# Chronic restraint stress and the frontal cortex proteome of mice fed a Western diet

Male C57BL/6 mice fed a Western-style diet (32% of calories from fat) for 20 weeks were restrained for 2 hours a day during the final 2 weeks and compared with unstressed mice on the same diet. The frontal cortex was the region where stress reduced BDNF and GABA and impaired mitochondrial respiration. Proteins were quantified by label-free mass spectrometry using spectral-count (emPAI) estimates.

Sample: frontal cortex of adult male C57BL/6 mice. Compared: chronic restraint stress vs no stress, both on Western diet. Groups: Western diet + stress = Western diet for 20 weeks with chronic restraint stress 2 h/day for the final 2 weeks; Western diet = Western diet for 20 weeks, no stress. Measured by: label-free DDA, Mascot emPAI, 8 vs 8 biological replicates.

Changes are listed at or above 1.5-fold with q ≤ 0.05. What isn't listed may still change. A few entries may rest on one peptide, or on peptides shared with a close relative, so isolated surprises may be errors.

Of 1464 proteins compared, 4 were higher and 5 lower in “Western diet + stress” than in “Western diet”.

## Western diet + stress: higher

| symbol | protein | factor | same direction in |
| --- | --- | --- | --- |
| Ndufa4 | Cytochrome c oxidase subunit NDUFA4 | 2.5x | 8/8 |
| Psmb6 | Proteasome subunit beta type-6 | 1.9x | 8/8 |
| Hnrnpk | Heterogeneous nuclear ribonucleoprotein K | 1.8x | 8/8 |

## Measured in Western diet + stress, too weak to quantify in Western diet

| gene | description | replicates detected |
| --- | --- | --- |
| Nedd8 | Ubiquitin-like protein NEDD8 | 7/8 |

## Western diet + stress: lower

| gene | protein | factor | same direction in |
| --- | --- | --- | --- |
| Diras1 | GTP-binding protein Di-Ras1 | 2.3x | 3/3 |
| Cacng8 | Voltage-dependent calcium channel gamma-8 subunit | 2.1x | 7/7 |
| Ube2v1 | Ubiquitin-conjugating enzyme E2 variant 1 | 1.9x | 8/8 |

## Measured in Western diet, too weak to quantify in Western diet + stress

| gene name | protein name | replicates detected |
| --- | --- | --- |
| Rab3d | Ras-related protein Rab-3D | 7/8 |
| Scn1b | Sodium channel regulatory subunit beta-1 | 7/8 |

Stress raised the cytochrome c oxidase subunit NDUFA4, proteasome subunit Psmb6 and hnRNP K, and NEDD8 was detected only in stressed mice. The small GTPase Di-Ras1, the AMPA receptor auxiliary subunit TARP gamma-8 (Cacng8) and Ube2v1 fell, while Rab3D and the sodium channel beta-1 subunit were not detected after stress. These estimates rest on spectral counts, so single-protein changes carry considerable uncertainty.